**Protein abundance in Haematococcus pluvialis cells grown heterotrophically on acetate [1-252 of 3032]**

Haematococcus pluvialis (also called H. lacustris) is a freshwater green alga grown commercially for the red antioxidant astaxanthin. Here cells were cultured in the dark on an acetate-containing medium, so they grew heterotrophically, using acetate as their carbon and energy source. The material combines the wild-type strain with a chemically induced mutant selected for faster division under these conditions.

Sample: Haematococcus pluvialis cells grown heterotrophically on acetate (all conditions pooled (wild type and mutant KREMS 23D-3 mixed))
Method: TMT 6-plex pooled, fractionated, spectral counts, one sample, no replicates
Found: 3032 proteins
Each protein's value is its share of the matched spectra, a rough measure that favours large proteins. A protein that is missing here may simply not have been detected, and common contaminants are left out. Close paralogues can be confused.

| rank | gene | protein name | amount (ppm) |
| --- | --- | --- | --- |
| 1 | atpB | ATP synthase subunit beta, chloroplastic | 13000 |
| 2 | rbcL | Ribulose bisphosphate carboxylase large chain | 11000 |
| 3 | atpA | ATP synthase subunit alpha, chloroplastic | 11000 |
| 4 | HaLaN_04619 | formate C-acetyltransferase | 7500 |
| 5 | psbB | PsbB | 7200 |
| 6 | HaLaN_20650 | Heat shock protein 70 | 6300 |
| 7 | HaLaN_21923 | Elongation factor Tu, chloroplastic | 5700 |
| 8 | tufA | Elongation factor Tu, chloroplastic | 5600 |
| 9 | HaLaN_26538 | Heat shock protein 90 | 5600 |
| 10 | HaLaN_08881 | H(+)-transporting two-sector ATPase | 5500 |
| 11 | HaLaN_17110 | Transketolase_1 domain-containing protein | 5400 |
| 12 | RBCS | Ribulose bisphosphate carboxylase small subunit, chloroplastic | 5100 |
| 13 | rps2 | 30S ribosomal protein S2, chloroplastic | 4900 |
| 14 | HaLaN_02393 | fructose-bisphosphate aldolase | 4700 |
| 15 | HaLaN_12952 | Aldehyde-alcohol dehydrogenase | 4600 |
| 16 | HaLaN_03944 | Luminal-binding protein 5 | 4200 |
| 17 | HaLaN_12304 | Heat shock 70kDa protein | 4100 |
| 18 | HaLaN_00471 | AAA domain-containing protein | 3900 |
| 19 | HaLaN_02826 | Phosphoglycerate kinase | 3800 |
| 20 | HaLaN_27203 | isocitrate lyase | 3700 |
| 21 | rps3 | 30S ribosomal protein S3, chloroplastic | 3700 |
| 22 | HaLaN_06397 | Chloroplast oxygen-evolving protein 3 | 3600 |
| 23 | HaLaN_01213 | Membrane AAA-metalloprotease | 3500 |
| 24 | HaLaN_05988 | Chlorophyll a-b binding protein, chloroplastic | 3200 |
| 25 | HaLaN_25066 | Glyceraldehyde-3-phosphate dehydrogenase | 3100 |
| 26 | A0A3G4R8H7 | Tubulin alpha chain | 3100 |
| 27 | HaLaN_09492 | F-ATPase gamma subunit | 3100 |
| 28 | HaLaN_14227 | FBPase domain-containing protein | 3100 |
| 29 | HaLaN_03720 | ATP synthase subunit alpha | 3100 |
| 30 | HaLaN_10937 | 50S ribosomal protein L12, chloroplastic | 3000 |
| 31 | HaLaN_30582 | UDP-glucose 6-dehydrogenase | 2900 |
| 32 | psbC | Photosystem II CP43 reaction center protein | 2800 |
| 33 | HaLaN_15471 | Elongation factor 3 | 2800 |
| 34 | HaLaN_11607 | Tubulin beta-1/beta-2 chain | 2800 |
| 35 | HaLaN_25898 | Protein disulfide-isomerase | 2800 |
| 36 | HaLaN_29242 | Acetyl-coenzyme A synthetase | 2800 |
| 37 | HaLaN_28131 | ADP/ATP translocase | 2700 |
| 38 | HaLaN_15872 | Citrate synthase | 2700 |
| 39 | HaLaN_13211 | Malate dehydrogenase, chloroplastic | 2700 |
| 40 | petA | Cytochrome f | 2600 |
| 41 | HaLaN_15598 | Magnesium-protoporphyrin IX monomethyl ester (oxidative) cyclase | 2600 |
| 42 | HaLaN_15454 | HATPase_c domain-containing protein | 2600 |
| 43 | HaLaN_20913 | Uncharacterized protein | 2600 |
| 44 | HaLaN_03033 | argininosuccinate synthase | 2500 |
| 45 | HaLaN_00470 | Malate dehydrogenase | 2500 |
| 46 | psbD | Photosystem II D2 protein | 2400 |
| 47 | HaLaN_08667 | Phosphoglucomutase (alpha-D-glucose-1,6-bisphosphate-dependent) | 2400 |
| 48 | HaLaN_02825 | Cytochrome b6-f-associated phosphoprotein | 2400 |
| 49 | HaLaN_27994 | Uncharacterized protein | 2400 |
| 50 | HaLaN_18045 | Calreticulin | 2400 |
| 51 | HaLaN_04631 | Chlorophyll a-b binding protein, chloroplastic | 2300 |
| 52 | HaLaN_03167 | Rubisco activase | 2300 |
| 53 | HaLaN_21973 | Elongation factor G, mitochondrial | 2200 |
| 54 | HaLaN_17730 | Uncharacterized protein | 2200 |
| 55 | HaLaN_12463 | RAP domain-containing protein | 2200 |
| 56 | HaLaN_26442 | 1-hydroxy-2-methyl-2-(E)-butenyl 4-diphosphate synthase | 2100 |
| 57 | HaLaN_02028 | CBS domain-containing protein | 2100 |
| 58 | ycf1b | Hypothetical chloroplast RF1 | 2000 |
| 59 | HaLaN_20182 | Plasma membrane ATPase | 2000 |
| 60 | HaLaN_00872 | UDP-arabinopyranose mutase | 1900 |
| 61 | HaLaN_01175 | phosphoenolpyruvate carboxykinase (ATP) | 1900 |
| 62 | HaLaN_13288 | Fructose-bisphosphatase | 1900 |
| 63 | HaLaN_09686 | Thioredoxin peroxidase | 1900 |
| 64 | HaLaN_18839 | HATPase_c domain-containing protein | 1900 |
| 65 | HaLaN_03502 | Ribulose-phosphate 3-epimerase | 1900 |
| 66 | HaLaN_23505 | Component of cytosolic 80S ribosome and 60S large subunit | 1900 |
| 67 | HaLaN_16086 | Uncharacterized protein | 1900 |
| 68 | HaLaN_27500 | Ribonuclease | 1900 |
| 69 | psaB | Photosystem I P700 chlorophyll a apoprotein A2 | 1800 |
| 70 | A0A699Z2C7 | Glutamate synthetase | 1800 |
| 71 | HaLaN_25856 | chloroplast protein-transporting ATPase | 1800 |
| 72 | HaLaN_17222 | RNA helicase | 1800 |
| 73 | HaLaN_13571 | Mitochondrial phosphate carrier 1 | 1800 |
| 74 | HaLaN_20485 | Component of cytosolic 80S ribosome and 60S large subunit | 1700 |
| 75 | HaLaN_09274 | Uncharacterized protein | 1700 |
| 76 | HaLaN_10041 | Rhodanese domain-containing protein | 1700 |
| 77 | HaLaN_09388 | Fructose-bisphosphate aldolase | 1600 |
| 78 | HaLaN_05981 | Coatomer subunit gamma | 1600 |
| 79 | HaLaN_28284 | Uncharacterized protein | 1600 |
| 80 | HaLaN_32453 | Fructose-bisphosphate aldolase | 1600 |
| 81 | A0A699ZKM5 | Ferredoxin-nitrite reductase | 1600 |
| 82 | HaLaN_30125 | Succinate--CoA ligase | 1600 |
| 83 | HaLaN_22020 | formate C-acetyltransferase | 1600 |
| 84 | HaLaN_22631 | Adenosylhomocysteinase | 1600 |
| 85 | HaLaN_19065 | protein disulfide-isomerase | 1600 |
| 86 | HaLaN_07297 | Thioredoxin domain-containing protein | 1600 |
| 87 | HaLaN_24834 | Phosphopyruvate hydratase | 1600 |
| 88 | HaLaN_17870 | Ribosomal protein | 1600 |
| 89 | psbA | Photosystem II protein D1 | 1500 |
| 90 | HaLaN_00574 | ADP,ATP carrier protein | 1500 |
| 91 | chlB | Light-independent protochlorophyllide reductase subunit B | 1500 |
| 92 | HaLaN_23524 | Uncharacterized protein | 1500 |
| 93 | HaLaN_26979 | UVR domain-containing protein | 1500 |
| 94 | HaLaN_26065 | ATP synthase-delta chain | 1500 |
| 95 | HaLaN_10923 | Hybrid-cluster protein | 1500 |
| 96 | HaLaN_00252 | Semialdhyde_dh domain-containing protein | 1500 |
| 97 | HaLaN_09288 | triose-phosphate isomerase | 1500 |
| 98 | HaLaN_16531 | Acetohydroxy-acid reductoisomerase | 1500 |
| 99 | A0A699ZR01 | Coatomer subunit alpha | 1400 |
| 100 | HaLaN_03140 | Chlorophyll a-b binding protein, chloroplastic | 1400 |
| 101 | HaLaN_07426 | Glutamine synthetase | 1400 |
| 102 | HaLaN_16930 | Photosystem I reaction center subunit VI, chloroplastic | 1400 |
| 103 | HaLaN_00440 | Uncharacterized protein | 1400 |
| 104 | HaLaN_14894 | Glycine hydroxymethyltransferase | 1400 |
| 105 | HaLaN_08392 | NADPH dependent alkenal/alkenone reductase | 1400 |
| 106 | HaLaN_03704 | 40S ribosomal protein S6 | 1400 |
| 107 | HaLaN_01507 | MPPA2 protein | 1400 |
| 108 | HaLaN_00188 | Uncharacterized protein | 1400 |
| 109 | LhcsR | Chlorophyll a-b binding protein, chloroplastic | 1400 |
| 110 | HaLaN_08367 | Uncharacterized protein | 1400 |
| 111 | HaLaN_24090 | PsbP domain-containing protein | 1400 |
| 112 | Q52R84 | 14-3-3 protein | 1400 |
| 113 | HaLaN_11983 | Eukaryotic translation initiation factor 3 subunit 10 | 1400 |
| 114 | HaLaN_18194 | Semialdhyde_dh domain-containing protein | 1400 |
| 115 | HaLaN_25106 | Clathrin heavy chain | 1400 |
| 116 | psaA | PsaA | 1400 |
| 117 | HaLaN_12077 | Dihydrolipoamide dehydrogenase plastid | 1400 |
| 118 | HaLaN_14236 | NADH:ubiquinone oxidoreductase 76 kDa subunit | 1300 |
| 119 | HaLaN_24324 | Ribosomal protein L3 | 1300 |
| 120 | HaLaN_17001 | LCIB_C_CA domain-containing protein | 1300 |
| 121 | HaLaN_00261 | glutathione transferase | 1300 |
| 122 | HaLaN_11988 | Phosphogluconate dehydrogenase (NADP(+)-dependent, decarboxylating) | 1300 |
| 123 | petB | Cytochrome b6 | 1300 |
| 124 | HaLaN_25960 | Succinate dehydrogenase (Quinone) | 1300 |
| 125 | HaLaN_24188 | non-specific serine/threonine protein kinase | 1300 |
| 126 | HaLaN_08649 | Phospho-2-dehydro-3-deoxyheptonate aldolase | 1300 |
| 127 | HaLaN_13936 | Beta-coat protein | 1300 |
| 128 | HaLaN_16394 | Large ribosomal subunit protein uL6c | 1300 |
| 129 | HaLaN_10162 | TOG domain-containing protein | 1200 |
| 130 | HaLaN_21243 | 60S acidic ribosomal protein P0 | 1200 |
| 131 | HaLaN_24541 | Fructose-bisphosphatase | 1200 |
| 132 | HaLaN_22708 | PDZ domain-containing protein | 1200 |
| 133 | HaLaN_23439 | Chlorophyll a-b binding protein, chloroplastic | 1200 |
| 134 | HaLaN_16361 | 20 kDa chaperonin, chloroplastic | 1200 |
| 135 | HaLaN_04517 | S1 motif domain-containing protein | 1200 |
| 136 | HaLaN_14731 | Methionine synthase | 1200 |
| 137 | HaLaN_22228 | malate synthase | 1200 |
| 138 | HaLaN_05256 | Pyruvate dehydrogenase E1 component subunit alpha | 1200 |
| 139 | HaLaN_09459 | Chlorophyll a-b binding protein, chloroplastic | 1200 |
| 140 | HaLaN_21015 | Vacuolar ATP synthase subunit E | 1200 |
| 141 | HaLaN_24663 | Dihydrolipoyl dehydrogenase | 1200 |
| 142 | HaLaN_05642 | D-3-phosphoglycerate dehydrogenase | 1200 |
| 143 | HaLaN_02092 | Polyadenylate-binding protein | 1200 |
| 144 | HaLaN_04487 | Ribosom_S30AE_C domain-containing protein | 1200 |
| 145 | HaLaN_03990 | NmrA domain-containing protein | 1100 |
| 146 | HaLaN_27381 | beta-ketoacyl-[acyl-carrier-protein] synthase I | 1100 |
| 147 | HaLaN_14518 | RNA helicase | 1100 |
| 148 | HaLaN_00324 | Small ribosomal subunit protein uS5 | 1100 |
| 149 | HaLaN_03235 | Starch synthase, chloroplastic/amyloplastic | 1100 |
| 150 | HaLaN_25395 | Glutamine synthetase | 1100 |
| 151 | HaLaN_08567 | Nitrate reductase | 1100 |
| 152 | HaLaN_12808 | Uncharacterized protein | 1100 |
| 153 | HaLaN_05993 | Delta-aminolevulinic acid dehydratase | 1100 |
| 154 | HaLaN_04624 | PFL domain-containing protein | 1100 |
| 155 | ftsH | Cell division protein | 1100 |
| 156 | A0A699ZU08 | Glutamate dehydrogenase | 1100 |
| 157 | HaLaN_21153 | Ribulose bisphosphate carboxylase/oxygenaseactivase | 1100 |
| 158 | HaLaN_21449 | Glycine--tRNA ligase | 1100 |
| 159 | HaLaN_15094 | Ferredoxin | 1100 |
| 160 | HaLaN_07877 | Rhodanese domain-containing protein | 1100 |
| 161 | HaLaN_02044 | Coproporphyrinogen oxidase | 1100 |
| 162 | HaLaN_07842 | Chloroplast oxygen-evolving complex/thylakoid lumenal 25.6kDa protein | 1100 |
| 163 | HaLaN_04395 | acetyl-CoA C-acyltransferase | 1000 |
| 164 | HaLaN_09031 | Uncharacterized protein | 1000 |
| 165 | HaLaN_11838 | Nucleosome assembly protein | 1000 |
| 166 | HaLaN_19324 | 60S ribosomal protein L7a | 1000 |
| 167 | HaLaN_09783 | S1 motif domain-containing protein | 1000 |
| 168 | HaLaN_17091 | Uncharacterized protein | 1000 |
| 169 | HaLaN_17719 | Uncharacterized protein | 1000 |
| 170 | HaLaN_06649 | Uncharacterized protein | 1000 |
| 171 | HaLaN_24861 | Cytosol_AP domain-containing protein | 1000 |
| 172 | HaLaN_25498 | RuBisCO large subunit-binding protein subunit alpha, chloroplastic | 1000 |
| 173 | HaLaN_09411 | Mutant dextransucrase | 1000 |
| 174 | chlN | Light-independent protochlorophyllide reductase subunit N | 1000 |
| 175 | HaLaN_16626 | PFL domain-containing protein | 1000 |
| 176 | HaLaN_18624 | Uridine 5'-monophosphate synthase | 1000 |
| 177 | clpP | ATP-dependent Clp protease proteolytic subunit | 1000 |
| 178 | HaLaN_05646 | Chlorophyll a-b binding protein, chloroplastic | 1000 |
| 179 | HaLaN_05316 | Uncharacterized protein | 1000 |
| 180 | HaLaN_22260 | SHSP domain-containing protein | 1000 |
| 181 | HaLaN_00852 | Golgi apparatus protein 1 | 1000 |
| 182 | HaLaN_16372 | Branched-chain-amino-acid aminotransferase | 1000 |
| 183 | HaLaN_15900 | S5 DRBM domain-containing protein | 1000 |
| 184 | HaLaN_04188 | Stearoyl-ACP-desaturase | 1000 |
| 185 | HaLaN_18631 | ADP-glucose pyrophosphorylase | 1000 |
| 186 | HaLaN_06535 | Dihydrolipoamide acetyltransferase component of pyruvate dehydrogenase complex | 1000 |
| 187 | HaLaN_10989 | 60S ribosomal protein L7 | 980 |
| 188 | HaLaN_06572 | Acetylornithine transaminase | 980 |
| 189 | HaLaN_09435 | Protein THYLAKOID FORMATION 1, chloroplastic | 980 |
| 190 | HaLaN_02898 | Epimerase domain-containing protein | 980 |
| 191 | HaLaN_06296 | Aspartate--tRNA ligase | 980 |
| 192 | HaLaN_13297 | Uncharacterized protein | 980 |
| 193 | rps7 | 30S ribosomal protein S7, chloroplastic | 970 |
| 194 | HaLaN_22077 | RRM domain-containing protein | 970 |
| 195 | HaLaN_27691 | Inorganic diphosphatase | 970 |
| 196 | HaLaN_22318 | Rhodanese domain-containing protein | 970 |
| 197 | HaLaN_08913 | Thioredoxin domain-containing protein | 970 |
| 198 | HaLaN_00965 | Adenylate kinase | 950 |
| 199 | HaLaN_01415 | Nucleolar protein, component of C/D snoRNPs | 950 |
| 200 | rpoC2 | DNA-directed RNA polymerase subunit beta'' | 950 |
| 201 | HaLaN_28948 | Assimilatory sulfite reductase (ferredoxin) | 950 |
| 202 | HaLaN_15380 | Mitochondrial carrier protein | 930 |
| 203 | HaLaN_10649 | Chlorophyll a-b binding protein, chloroplastic | 930 |
| 204 | atpE | ATP synthase epsilon chain, chloroplastic | 930 |
| 205 | HaLaN_18088 | Calreticulin | 930 |
| 206 | rpl5 | 50S ribosomal protein L5, chloroplastic | 920 |
| 207 | HaLaN_21532 | Chlorophyll a-b binding protein, chloroplastic | 920 |
| 208 | HaLaN_20818 | Glycine cleavage system P protein | 920 |
| 209 | HaLaN_20404 | Malate dehydrogenase | 920 |
| 210 | HaLaN_11382 | Thylakoid membrane protein | 920 |
| 211 | HaLaN_06896 | Uncharacterized protein | 900 |
| 212 | HaLaN_05385 | 30S ribosomal protein 3, chloroplastic | 900 |
| 213 | HaLaN_10910 | Proline--tRNA ligase | 900 |
| 214 | HaLaN_18433 | SOR_SNZ domain-containing protein | 900 |
| 215 | HaLaN_00482 | Ribonucleoside-diphosphate reductase | 900 |
| 216 | HaLaN_22319 | HATPase_c domain-containing protein | 880 |
| 217 | HaLaN_06756 | 40S ribosomal protein S18 | 880 |
| 218 | HaLaN_05529 | V-type proton ATPase subunit a | 880 |
| 219 | HaLaN_01363 | Uncharacterized protein | 880 |
| 220 | HaLaN_06252 | MAR-binding protein | 880 |
| 221 | HaLaN_31054 | Elongation factor | 880 |
| 222 | HaLaN_12979 | FAD-binding FR-type domain-containing protein | 870 |
| 223 | HaLaN_27277 | Cysteine synthase A | 870 |
| 224 | HaLaN_15888 | Large ribosomal subunit protein uL4c | 870 |
| 225 | HaLaN_03654 | Cation_ATPase_N domain-containing protein | 870 |
| 226 | HaLaN_13403 | Phosphoenolpyruvate carboxykinase (ATP) | 850 |
| 227 | HaLaN_14235 | Aldedh domain-containing protein | 850 |
| 228 | HaLaN_17954 | Succinate--CoA ligase | 850 |
| 229 | HaLaN_18928 | Uncharacterized protein | 850 |
| 230 | HaLaN_23672 | Spastin | 850 |
| 231 | HaLaN_01499 | Phytoene dehydrogenase | 850 |
| 232 | HaLaN_06868 | Flagellar outer dynein arm heavy chain beta | 840 |
| 233 | HaLaN_23804 | Stearoyl-ACP-desaturase | 840 |
| 234 | atpF | ATP synthase subunit b, chloroplastic | 840 |
| 235 | HaLaN_00115 | Plastocyanin | 840 |
| 236 | HaLaN_00889 | Methyltransf_11 domain-containing protein | 840 |
| 237 | HaLaN_02763 | Isocitrate dehydrogenase | 820 |
| 238 | psaC | Photosystem I iron-sulfur center | 820 |
| 239 | HaLaN_03247 | GTP-binding protein SAR2 | 820 |
| 240 | HaLaN_01339 | Actin | 820 |
| 241 | HaLaN_27417 | Phosphoribulokinase, chloroplastic | 820 |
| 242 | HaLaN_03815 | ABC transmembrane type-1 domain-containing protein | 820 |
| 243 | HaLaN_01984 | S1 motif domain-containing protein | 820 |
| 244 | rpl14 | 50S ribosomal protein L14, chloroplastic | 800 |
| 245 | HaLaN_01294 | Vacuolar protein sorting-associated protein 51 homolog | 800 |
| 246 | HaLaN_27844 | Aconitate hydratase, mitochondrial | 800 |
| 247 | HaLaN_01511 | GMC_OxRdtase_N domain-containing protein | 800 |
| 248 | HaLaN_07021 | 50S ribosomal protein L9, chloroplastic | 790 |
| 249 | HaLaN_11434 | Actin | 790 |
| 250 | HaLaN_20616 | Elongation factor Tu, chloroplastic | 790 |
| 251 | HaLaN_18906 | AAA domain-containing protein | 790 |
| 252 | HaLaN_06917 | 1-hydroxy-2-methyl-2-butenyl 4-diphosphate (HMBPP) reducto-isomerase | 790 |

Values are each protein's share of the spectra from the pooled wild-type and mutant sample, not absolute amounts. Acetate assimilation enzymes stand out near the top, including acetyl-coenzyme A synthetase, isocitrate lyase of the glyoxylate cycle, citrate synthase and malate dehydrogenase. Even without light, the cells keep abundant photosynthetic machinery such as Rubisco, chloroplast ATP synthase, photosystem II core proteins, cytochrome f and light-harvesting proteins, in line with the selection of colonies that stayed green. Formate C-acetyltransferase (pyruvate formate-lyase), an enzyme of fermentative metabolism in green algae, is also among the most abundant proteins.